**2-Methylcitric acid**

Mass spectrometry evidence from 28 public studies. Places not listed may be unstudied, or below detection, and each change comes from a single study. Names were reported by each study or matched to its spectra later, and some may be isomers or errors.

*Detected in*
* blood serum (Homo sapiens) — 4 studies
* liver (Mus musculus) — 3 studies
* cerebrospinal fluid (Homo sapiens) — 2 studies
* urine (Homo sapiens) — 2 studies
* feces (Homo sapiens) — 2 studies
* skeletal muscle (Bos taurus) — 1 study
* cultured cells (Escherichia coli) — 1 study
* blood plasma (Homo sapiens) — 1 study
* colorectal cancer cells (Homo sapiens) — 1 study
* blood (Homo sapiens) — 1 study
* iPSC-derived forebrain neurons (Homo sapiens) — 1 study
* cultured cells (Lacticaseibacillus casei) — 1 study
* brown adipocytes (Mus musculus) — 1 study
* kidney cortex (Mus musculus) — 1 study
* heart (Mus musculus) — 1 study
* lung tumor-derived cell lines (Mus musculus) — 1 study
* gastrocnemius muscle (Mus musculus) — 1 study
* mixed tissues (Oryza sativa) — 1 study
* plant tissue (Persicaria chinensis) — 1 study
* fruit (Phoenix dactylifera) — 1 study
* urine (Rattus norvegicus) — 1 study
* several tissues (Triticum aestivum) — 1 study
* grain (Triticum aestivum) — 1 study

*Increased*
* KPC tumor-bearing vs saline control, young mice [gastrocnemius muscle of young (8-week-old) male mice]: 2.3x (n=5)
* vitamin A-deficient diet vs regular chow, in wild type mice [kidney cortex of adult male C57BL/6 mice]: 2.4x (n=4)